# Ig-like domain-containing protein (Q1RMN8), Bos taurus

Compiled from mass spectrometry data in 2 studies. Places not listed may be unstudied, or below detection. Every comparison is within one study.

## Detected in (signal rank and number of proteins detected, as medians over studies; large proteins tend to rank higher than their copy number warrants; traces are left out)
- embryo; no. 220 of 1700 (1 study)
- 8-12 cell embryo; no. 250 of 1600 (1 study)
- blastocyst; no. 320 of 2000 (1 study)
- 4-6 cell embryo; no. 300 of 1600 (1 study)